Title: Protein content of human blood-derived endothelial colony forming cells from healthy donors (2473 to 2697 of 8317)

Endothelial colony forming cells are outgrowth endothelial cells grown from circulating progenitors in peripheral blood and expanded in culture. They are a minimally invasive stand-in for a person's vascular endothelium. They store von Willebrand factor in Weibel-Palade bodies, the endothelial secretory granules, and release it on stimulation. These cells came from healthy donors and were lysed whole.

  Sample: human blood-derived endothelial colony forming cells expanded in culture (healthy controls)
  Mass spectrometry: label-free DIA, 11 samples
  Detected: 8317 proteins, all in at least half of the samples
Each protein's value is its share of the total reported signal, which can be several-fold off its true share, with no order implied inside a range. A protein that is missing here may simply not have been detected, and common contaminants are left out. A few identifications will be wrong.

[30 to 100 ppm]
  ACSL4, Long-chain-fatty-acid--CoA ligase 4
  ADGRF5, Adhesion G protein-coupled receptor F5
  AGPAT5, 1-acyl-sn-glycerol-3-phosphate acyltransferase epsilon
  AK4, Adenylate kinase 4, mitochondrial
  ALAD, Delta-aminolevulinic acid dehydratase
  ALG5, Dolichyl-phosphate beta-glucosyltransferase
  APOE, Apolipoprotein E
  ARFIP1, Arfaptin-1
  ARGLU1, Arginine and glutamate-rich protein 1
  ARHGAP29, Rho GTPase-activating protein 29
  ARL6IP1, ADP-ribosylation factor-like protein 6-interacting protein 1
  ARMCX3, Armadillo repeat-containing X-linked protein 3
  ARMT1, Damage-control phosphatase ARMT1
  ASMTL, Probable bifunctional dTTP/UTP pyrophosphatase/methyltransferase protein
  ATP1B1, Sodium/potassium-transporting ATPase subunit beta-1
  ATXN7L3B, Ataxin-7-like protein 3B
  AVL9, Late secretory pathway protein AVL9 homolog
  BAG2, BAG family molecular chaperone regulator 2
  BAZ1B, Tyrosine-protein kinase BAZ1B
  BCL10, B-cell lymphoma/leukemia 10
  BRIX1, Ribosome biogenesis protein BRX1 homolog
  C8orf33, UPF0488 protein C8orf33
  CCDC22, Coiled-coil domain-containing protein 22
  CCDC93, Coiled-coil domain-containing protein 93
  CCS, Copper chaperone for superoxide dismutase
  CDC42EP1, Cdc42 effector protein 1
  CDK17, Cyclin-dependent kinase 17
  CDK5, Cyclin-dependent kinase 5
  CHID1, Chitinase domain-containing protein 1
  CHLSN, Protein cholesin
  CHP1, Calcineurin B homologous protein 1
  CLASP2, CLIP-associating protein 2
  CNOT2, CCR4-NOT transcription complex subunit 2
  COA7, Cytochrome c oxidase assembly factor 7
  COMMD8, COMM domain-containing protein 8
  COPG2, Coatomer subunit gamma-2
  COX20, Cytochrome c oxidase assembly protein COX20, mitochondrial
  COX7A2L, Cytochrome c oxidase subunit 7A2-like, mitochondrial
  CPSF3, Cleavage and polyadenylation specificity factor subunit 3
  CPSF7, Cleavage and polyadenylation specificity factor subunit 7
  CPT2, Carnitine O-palmitoyltransferase 2, mitochondrial
  CRELD2, Protein disulfide isomerase CRELD2
  CST3, Cystatin-C
  CTBP1, C-terminal-binding protein 1
  DAAM1, Disheveled-associated activator of morphogenesis 1
  DAPK3, Death-associated protein kinase 3
  DCTD, Deoxycytidylate deaminase
  DCTN6, Dynactin subunit 6
  DEGS1, Sphingolipid delta(4)-desaturase DES1
  DGKA, Diacylglycerol kinase alpha
  DNAH9, Dynein axonemal heavy chain 9
  DNAJC19, Mitochondrial import inner membrane translocase subunit TIM14
  DNAJC7, DnaJ homolog subfamily C member 7
  EBNA1BP2, Probable rRNA-processing protein EBP2
  EEF2K, Eukaryotic elongation factor 2 kinase
  EIF1AY/EIF1AX, Eukaryotic translation initiation factor 1A, Y-chromosomal
  EIF2B4, Translation initiation factor eIF2B subunit delta
  ELMO1, Engulfment and cell motility protein 1
  EMC10, ER membrane protein complex subunit 10
  EMC4, ER membrane protein complex subunit 4
  EML3, Echinoderm microtubule-associated protein-like 3
  ERG, Transcriptional regulator ERG
  EXOC8, Exocyst complex component 8
  EXOSC4, Exosome complex component RRP41
  FERMT3, Fermitin family homolog 3
  FIP1L1, Pre-mRNA 3'-end-processing factor FIP1
  FLAD1, FAD synthase
  FLRT2, Leucine-rich repeat transmembrane protein FLRT2
  FNBP1L, Formin-binding protein 1-like
  FTSJ1, tRNA (cytidine(32)/guanosine(34)-2'-O)-methyltransferase
  FTSJ3, pre-rRNA 2'-O-ribose RNA methyltransferase FTSJ3
  GALNT1, Polypeptide N-acetylgalactosaminyltransferase 1
  GBF1, Golgi-specific brefeldin A-resistance guanine nucleotide exchange factor 1
  GBP1, Guanylate-binding protein 1
  GGA3, ADP-ribosylation factor-binding protein GGA3
  GIPC1, PDZ domain-containing protein GIPC1
  GLYR1, Cytokine-like nuclear factor N-PAC
  GOLPH3, Golgi phosphoprotein 3
  GOSR2, Golgi SNAP receptor complex member 2
  GTF2A1, Transcription initiation factor IIA subunit 1
  GTPBP4, GTP-binding protein 4
  H2AC20/H2AC18, Histone H2A type 2-C
  HDHD5, Haloacid dehalogenase-like hydrolase domain-containing 5
  HEATR1, HEAT repeat-containing protein 1
  HMGN1, Non-histone chromosomal protein HMG-14
  IDH3B, Isocitrate dehydrogenase [NAD] subunit beta, mitochondrial
  IRF2BP2, Interferon regulatory factor 2-binding protein 2
  ITPR1, Inositol 1,4,5-trisphosphate-gated calcium channel ITPR1
  IWS1, Protein IWS1 homolog
  KANK3, KN motif and ankyrin repeat domain-containing protein 3
  KRAS, GTPase KRas
  LACTB, Serine beta-lactamase-like protein LACTB, mitochondrial
  LMAN2L, VIP36-like protein
  LMO7, LIM domain only protein 7
  LRPAP1, Alpha-2-macroglobulin receptor-associated protein
  LRRC8C, Volume-regulated anion channel subunit LRRC8C
  LUC7L3, Luc7-like protein 3
  M6PR, Cation-dependent mannose-6-phosphate receptor
  MANSC1, MANSC domain-containing protein 1
  MAPK14, Mitogen-activated protein kinase 14
  MCM3, DNA replication licensing factor MCM3
  MFAP2, Microfibrillar-associated protein 2
  MFSD10, Major facilitator superfamily domain-containing protein 10
  MLLT11, Protein AF1q
  MPHOSPH10, U3 small nucleolar ribonucleoprotein protein MPP10
  MRPL21, Large ribosomal subunit protein bL21m
  MRPL23, Large ribosomal subunit protein uL23m
  MRPL39, Large ribosomal subunit protein mL39
  MRPL46, Large ribosomal subunit protein mL46
  MRPL54, Large ribosomal subunit protein mL54
  MRPS15, Small ribosomal subunit protein uS15m
  MRPS17, Small ribosomal subunit protein uS17m
  MRPS27, Small ribosomal subunit protein mS27
  MRPS35, Small ribosomal subunit protein mS35
  NAA50, N-alpha-acetyltransferase 50
  NCBP2, Nuclear cap-binding protein subunit 2
  NDUFA11, NADH dehydrogenase [ubiquinone] 1 alpha subcomplex subunit 11
  NELFB, Negative elongation factor B
  NME3, Nucleoside diphosphate kinase 3
  NOP16, Nucleolar protein 16
  NOVA2, RNA-binding protein Nova-2
  NRBP1, Nuclear receptor-binding protein
  NRDC, Nardilysin
  NRP2, Neuropilin-2
  OGA, Protein O-GlcNAcase
  OGFR, Opioid growth factor receptor
  PBXIP1, Pre-B-cell leukemia transcription factor-interacting protein 1
  PHGDH, D-3-phosphoglycerate dehydrogenase
  PIEZO1, Piezo-type mechanosensitive ion channel component 1
  PIK3C3, Phosphatidylinositol 3-kinase catalytic subunit type 3
  PLCB3, 1-phosphatidylinositol 4,5-bisphosphate phosphodiesterase beta-3
  PLEKHO2, Pleckstrin homology domain-containing family O member 2
  PMPCA, Mitochondrial-processing peptidase subunit alpha
  PMPCB, Mitochondrial-processing peptidase subunit beta
  POLR2B, DNA-directed RNA polymerase II subunit RPB2
  POLR2D, DNA-directed RNA polymerase II subunit RPB4
  POLR2E, DNA-directed RNA polymerases I, II, and III subunit RPABC1
  PPCS, Phosphopantothenate--cysteine ligase
  PPID, Peptidyl-prolyl cis-trans isomerase D
  PPIG, Peptidyl-prolyl cis-trans isomerase G
  PPP2R5E, Serine/threonine-protein phosphatase 2A 56 kDa regulatory subunit epsilon isoform
  PRKRA, Interferon-inducible double-stranded RNA-dependent protein kinase activator A
  PRPF4, U4/U6 small nuclear ribonucleoprotein Prp4
  PTPN23, Tyrosine-protein phosphatase non-receptor type 23
  PTPRB, Receptor-type tyrosine-protein phosphatase beta
  PTPRF, Receptor-type tyrosine-protein phosphatase F
  PUDP, Pseudouridine-5'-phosphatase
  PURA, Transcriptional activator protein Pur-alpha
  PUS7, Pseudouridylate synthase 7 homolog
  QTRT1, Queuine tRNA-ribosyltransferase catalytic subunit 1
  RABEP2, Rab GTPase-binding effector protein 2
  RABGGTB, Geranylgeranyl transferase type-2 subunit beta
  RAD21, Double-strand-break repair protein rad21 homolog
  RAP2A/RAP2B/RAP2C, Ras-related protein Rap-2a
  RAVER1, Ribonucleoprotein PTB-binding 1
  RBM17, Splicing factor 45
  RBM22, Pre-mRNA-splicing factor RBM22
  RDH11, Retinol dehydrogenase 11
  RFK, Riboflavin kinase
  ROCK2, Rho-associated protein kinase 2
  RPF2, Ribosome production factor 2 homolog
  RPP30, Ribonuclease P protein subunit p30
  RRP1, Ribosomal RNA processing protein 1 homolog A
  RRP12, RRP12-like protein
  RRP9, U3 small nucleolar RNA-interacting protein 2
  RUFY1, RUN and FYVE domain-containing protein 1
  S1PR1, Sphingosine 1-phosphate receptor 1
  SART1, U4/U6.U5 tri-snRNP-associated protein 1
  SCARF1, Scavenger receptor class F member 1
  SCRIB, Protein scribble homolog
  SDF2, Stromal cell-derived factor 2
  SEC24A, Protein transport protein Sec24A
  SERPINB2, Plasminogen activator inhibitor 2
  SH3D19, SH3 domain-containing protein 19
  SH3GLB2, Endophilin-B2
  SHC1, SHC-transforming protein 1
  SIRPA, Tyrosine-protein phosphatase non-receptor type substrate 1
  SLC25A12, Electrogenic aspartate/glutamate antiporter SLC25A12, mitochondrial
  SLC27A3, Long-chain fatty acid transport protein 3
  SLFN5, Schlafen family member 5
  SMAP1, Stromal membrane-associated protein 1
  SMARCB1, SWI/SNF-related matrix-associated actin-dependent regulator of chromatin subfamily B member 1
  SNED1, Sushi, nidogen and EGF-like domain-containing protein 1
  SNX9, Sorting nexin-9
  SPNS1, Protein spinster homolog 1
  SRFBP1, Serum response factor-binding protein 1
  SRGN, Serglycin
  SRP54, Signal recognition particle subunit SRP54
  STAMBP, STAM-binding protein
  STRIP1, Striatin-interacting protein 1
  STUB1, E3 ubiquitin-protein ligase CHIP
  SUMF1, Formylglycine-generating enzyme
  TANC1, Protein TANC1
  TAP1, Antigen peptide transporter 1
  TBC1D15, TBC1 domain family member 15
  TCIRG1, V-type proton ATPase 116 kDa subunit a 3
  TKFC, Triokinase/FMN cyclase
  TMED7, Transmembrane emp24 domain-containing protein 7
  TNPO2, Transportin-2
  TNS1, Tensin-1
  TOR1A, Torsin-1A
  TP53I11, Tumor protein p53-inducible protein 11
  TP53RK, EKC/KEOPS complex subunit TP53RK
  TRIAP1, TP53-regulated inhibitor of apoptosis 1
  TRIP6, Thyroid receptor-interacting protein 6
  TSPAN9, Tetraspanin-9
  TTYH3, Protein tweety homolog 3
  TXN2, Thioredoxin, mitochondrial
  UBA3, NEDD8-activating enzyme E1 catalytic subunit
  UBE2G1, Ubiquitin-conjugating enzyme E2 G1
  UBE2G2, Ubiquitin-conjugating enzyme E2 G2
  UBE2R2, Ubiquitin-conjugating enzyme E2 R2
  UMPS, Uridine 5'-monophosphate synthase
  URM1, Ubiquitin-related modifier 1
  VPS25, Vacuolar protein-sorting-associated protein 25
  VPS51, Vacuolar protein sorting-associated protein 51 homolog
  WASF1, Actin-binding protein WASF1
  WASH6P, WAS protein family homolog 6
  WASHC2A/WASHC2C, WASH complex subunit 2A
  WASHC4, WASH complex subunit 4
  WDFY1, WD repeat and FYVE domain-containing protein 1
  XXYLT1, Xyloside xylosyltransferase 1
  ZC3H15, Zinc finger CCCH domain-containing protein 15
  ZNF185, Zinc finger protein 185
  ZNF326, DBIRD complex subunit ZNF326